== Ttk (Dual specificity protein kinase TTK) in Mus musculus ==

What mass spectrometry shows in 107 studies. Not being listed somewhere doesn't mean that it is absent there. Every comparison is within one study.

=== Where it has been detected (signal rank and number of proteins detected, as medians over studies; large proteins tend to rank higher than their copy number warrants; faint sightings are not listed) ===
• MIN6 cells [#320 of 8300 (1 study)]
• mini-oocytes [#1400 of 6000 (1 study)]
• oocytes [#1000 of 2800 (6 studies, 530 to 3000)]
• MH22a cells [#1700 of 6300 (1 study)]
• spermatogonia [#1700 of 5900 (2 studies, 1100 to 2200)]
• full-grown oocytes [#1200 of 3200 (2 studies, 1100 to 1300)]
• MII oocytes [#1600 of 5200 (3 studies, 1600 to 2800)]
• IMG microglial cells [#2300 of 8300 (1 study)]
• round spermatids [#2200 of 7000 (1 study)]
• 1-cell embryo [#1300 of 2500 (1 study)]
• embryo [#2000 of 5400 (2 studies, 1700 to 2200)]
• late 2-cell embryo [#2000 of 5200 (2 studies, 1400 to 2500)]
• late 1-cell embryo [#2000 of 5200 (2 studies, 1400 to 2500)]
• NSC-34 cells [#2200 of 6300 (1 study)]
• B cells [#2500 of 7500 (1 study)]
• spermatocytes [#2500 of 7000 (1 study)]
• B16-F10 cells [#2600 of 7400 (1 study)]
• embryonic stem cells [#2100 of 5200 (21 studies, middle half 1600 to 2900)]
• NIH-3T3 cells [#2600 of 6800 (1 study)]
• blood progenitor cells [#2900 of 8300 (1 study)]
• gastruloids [#2300 of 5000 (1 study)]
• anterior presomitic mesoderm [#2900 of 7500 (1 study)]
• somites [#2900 of 7500 (1 study)]
• posterior presomitic mesoderm [#3000 of 7400 (1 study)]
• pluripotent stem cells [#3000 of 7000 (1 study)]
• CGR8 cells [#2800 of 6000 (1 study)]
• head [#2800 of 5800 (1 study)]
• N9 microglia [#2900 of 6300 (1 study)]
• embryo head [#3200 of 7400 (1 study)]
• Th2 cells [#3200 of 7200 (2 studies, 2900 to 3600)]
• retinal progenitor cells [#2700 of 4700 (1 study)]
• lung adenocarcinoma cells [#3000 of 5500 (1 study)]
• testis [#3400 of 6600 (6 studies, 3000 to 6300)]
• CLU177 cells [#2700 of 4100 (1 study)]
• Pfa1 cells [#2800 of 4100 (1 study)]
• lymph node T cells [#3700 of 7000 (1 study)]
• bone marrow-derived macrophages [#3900 of 7800 (1 study)]
• Neuro-2a cells [#3800 of 7200 (2 studies, 2900 to 4800)]
• CD8+ T cells [#3900 of 7100 (5 studies, 3300 to 4600)]
• embryonic fibroblasts [#3800 of 6900 (8 studies, middle half 3000 to 4400)]
• Ba/F3 cells [#3500 of 5700 (1 study)]
• E0771 cells [#3700 of 6000 (1 study)]
• immortalized macrophages [#3400 of 4900 (1 study)]
• J774A.1 cells [#4000 of 5900 (1 study)]
• T cells [#4500 of 7400 (1 study)]
• cortical astrocytes [#4400 of 6500 (1 study)]
• MutuDC cells [#4500 of 6400 (1 study)]
• CD4+ T cells [#4900 of 7400 (2 studies, 4800 to 5000)]
• ML-1 cells [#4800 of 7000 (1 study)]

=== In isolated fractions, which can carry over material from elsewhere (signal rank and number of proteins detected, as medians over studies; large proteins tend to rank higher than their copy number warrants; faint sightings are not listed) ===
• embryonic stem cells, nucleus [#1900 of 6700 (1 study)]
• bone marrow, cytoplasm [#2000 of 7300 (1 study)]

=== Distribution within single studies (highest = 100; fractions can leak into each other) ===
• late 1-cell embryo 100, late 2-cell embryo 94, MII oocytes 87, 4-cell embryo 81, down to blastocyst 42
• fractions of neural stem cells: whole 100, nucleus 72, cytosol 35

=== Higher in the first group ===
• anti-CD40 + IL-4 (40 h) vs naive [B cells purified from lymph nodes of adult C57BL/6 mice]: quantified only in CD40 + IL-4 (n=3)
• anti-IgM (40 h) vs naive [B cells purified from lymph nodes of adult C57BL/6 mice]: quantified only in IgM (n=3)
• anti-IgM + anti-CD40 (40 h) vs naive [B cells purified from lymph nodes of adult C57BL/6 mice]: quantified only in IgM + CD40 (n=3)
• anti-IgM + anti-CD40 + IL-4 (40 h) vs naive [B cells purified from lymph nodes of adult C57BL/6 mice]: quantified only in IgM + CD40 + IL-4 (n=3)
• anti-IgM + IL-4 (40 h) vs naive [B cells purified from lymph nodes of adult C57BL/6 mice]: quantified only in IgM + IL-4 (n=3)
• 4 weeks vs 1 week of age [brain of C57BL/6J mice]: 2-fold (n=9)
• late G1 (high phospho-Rb) vs G0/early G1 (low phospho-Rb) [activated OT-1 CD8 T cells expanded in culture from mouse lymph nodes, fixed and sorted by cell cycle phase]: 1.9-fold (n=3)
• S phase vs late G1 phase [activated OT-1 CD8 T cells expanded in culture from mouse lymph nodes, fixed and sorted by cell cycle phase]: 1.7-fold (n=3)
• G2 and M phase vs late G1 phase [activated OT-1 CD8 T cells expanded in culture from mouse lymph nodes, fixed and sorted by cell cycle phase]: 2.1-fold (n=3)
• CD3/CD28 stimulation for 48 h vs not stimulated, Foxk1 knockout [CD8+ T cells from wild-type mice]: quantified only in KO 48 h (n=4)
• Clpp knockout vs control, both with non-targeting siRNA [immortalized mouse embryonic fibroblasts]: 1.6-fold (n=3)
• 24 h of epiblast-like cell induction vs untreated [mouse embryonic stem cells (E14TG2a) differentiated towards epiblast-like cells]: 1.6-fold (n=4)
• ethanol vs untreated, in wild-type cells [mouse kidney medullary (KM) cells]: 2.3-fold (n=3)
• Neisseria OMVs (50 µg/mL, 24 h) vs PBS [mouse macrophages in culture]: 2.1-fold (n=3)
• low arginine vs normal arginine medium, both with DMSO [mouse MBEC4 brain microvascular endothelial cells]: 1.7-fold (n=3)
• Ndufs4 knockout vs non-targeting control [allograft tumors of mouse melanoma cells grown in C57BL/6 mice]: 1.3-fold (n=4)
• tirapazamine-resistant subline (kept in 5 µM tirapazamine) vs parental line [mouse MH22a hepatoma cells]: 1.3-fold (n=3)
• postnatal day 5 vs day 2 [oocytes isolated from mouse ovaries]: 2-fold (n=6)
• postnatal day 15 vs day 10 [oocytes isolated from mouse ovaries]: 1.6-fold (n=6)
• Mov10l1 conditional knockout vs littermate control [testes of adult mice]: 1.9-fold (n=5)

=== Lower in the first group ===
• Eif4a1 knockout vs wild type [splenic B cells from Cd23-cre mice activated for 24 h on CD40L-expressing feeder cells with IL-4]: 11-fold (n=3)
• Myc knockout vs control [splenic follicular B cells from mice, sorted and activated in culture with anti-IgM and IL-4 for 24 h]: quantified only in Control (n=3)
• TLR9 ligand added vs none, in wild-type B cells stimulated with anti-IgM and anti-CD40 [splenic CD23+ B cells from mice, purified and stimulated in vitro]: 1.6-fold (n=4)
• TLR9 ligand added vs none, in Rock1 knockout B cells stimulated with anti-IgM and anti-CD40 [splenic CD23+ B cells from mice, purified and stimulated in vitro]: 1.9-fold (n=4)
• quizartinib (24 h) vs untreated [mouse Ba/F3 cells expressing FLT3-ITD with the insertion in the tyrosine kinase domain]: 2.1-fold (n=4)
• Compound 27 Elovl1 inhibitor (7 days) vs vehicle [membrane fraction of bone marrow cells from INR leukemic mice co-cultured with bone marrow endothelial cells]: 1.9-fold (n=3)
• Elp3 knockout vs control, both with 50 nM rapamycin [mouse EPP2 pancreatic cancer cells with doxycycline-induced Cas9]: 1.8-fold (n=5)
• 50 nM rapamycin (40 h) vs DMSO in Ctu1 knockout cells [mouse EPP2 pancreatic cancer cells with doxycycline-induced Cas9]: 1.8-fold (n=5)
• 50 nM rapamycin (40 h) vs DMSO in Elp3 knockout cells [mouse EPP2 pancreatic cancer cells with doxycycline-induced Cas9]: 1.8-fold (n=5)
• 72 h vs 0 h [mouse embryonic stem cell-derived gastruloids]: 1.5-fold (n=3)
• 96 h vs 0 h [mouse embryonic stem cell-derived gastruloids]: 1.7-fold (n=3)
• 120 h vs 0 h [mouse embryonic stem cell-derived gastruloids]: 2-fold (n=3)
• Mycobacterium tuberculosis infection (MOI 5, 24 h) vs uninfected [J774.2 mouse macrophage cells]: 3.4-fold (n=3)
• IL-4 vs untreated [cultured primary mouse mast cells]: quantified only in untreated (n=4)
• IgE and IL-4 vs untreated [cultured primary mouse mast cells]: quantified only in untreated (n=4)
• IL-4 and IL-33 vs untreated [cultured primary mouse mast cells]: quantified only in untreated (n=4)
• IgE, IL-4 and IL-33 vs untreated [cultured primary mouse mast cells]: quantified only in untreated (n=4)
• CpG vs mock [MutuDC dendritic cell line from mouse]: 3.4-fold (n=3)
• bafilomycin A1 vs mock [MutuDC dendritic cell line from mouse]: 2.7-fold (n=3)
• IFN-γ activation vs resting [phagosomes isolated from RAW264.7 mouse macrophages]: 2.6-fold (n=3)
• LPS vs untreated, in ROSA control knockout cells [RAW264.7-Dox-Cas9 mouse macrophage cells with Cas9 induced by doxycycline]: 3.1-fold (n=3)
• round spermatids vs late diplotene spermatocytes [sorted male germ cells from mouse testis]: 1.5-fold (n=3)
• 4 weeks vs 1 week of age [spleen of C57BL/6J mice]: 1.5-fold (n=10)
• fluvastatin pre-treatment vs none, both LPS + IL-4 in normal medium [splenic B cells from adult C57BL/6J mice]: 2.6-fold (n=4)
• fluvastatin pre-treatment vs none, both LPS + IL-4 in cholesterol-free medium [splenic B cells from adult C57BL/6J mice]: 7.4-fold (n=4)
• Stra8-Cre Rnu11 (U11 snRNA) knockout vs control [testes of postnatal day 14 mice]: 1.6-fold (n=3)
• IL-1β and IL-23 (psoriatic) vs IL-7 alone (homeostatic) [in vitro-expanded IL-17-producing γδ T cells from mouse lymph nodes]: 1.9-fold (n=12)

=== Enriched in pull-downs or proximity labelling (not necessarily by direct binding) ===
• BirA*-Roquin-1 pull-down vs BirA* alone [streptavidin pull-downs of BirA*-fusion proximity labeling in mouse embryonic fibroblasts (MEFs)]: 2.5-fold (n=4)
• BirA*-LSD1 pull-down vs BirA*-NLS, retinoic acid for 66 h [streptavidin pull-downs from mouse embryonic stem cells stably expressing BirA* fusion proteins]: 2.5-fold (n=4)
• BIN1 isoform 1-TurboID vs cytosolic TurboID proximity labeling [streptavidin pull-downs of TurboID-biotinylated proteins from mouse N2a neuroblastoma cells stably expressing TurboID, labelled with 50 µM biotin for 30 min]: 2.1-fold (n=3)

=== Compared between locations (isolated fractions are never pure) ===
• BFP-positive vs reporter-negative cells [FACS-sorted cells from mouse embryonic stem cell-derived gastruloids]: 2-fold higher (n=3)
• nucleus vs cytosol [mouse neural stem cells]: 2-fold higher (n=4)

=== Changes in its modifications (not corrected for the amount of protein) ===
• S820 phosphorylation (P35761): etoposide (0.5 µM, 4 h) vs untreated [mouse embryonic stem cells grown in SILAC medium]: 3.7-fold lower (n=2)
• Y355 phosphotyrosine (P35761): Fgfr2 lacking exon 18 vs full-length Fgfr2 [mouse NMuMG mammary epithelial cells stably expressing the indicated construct]: 1.7-fold lower (n=3)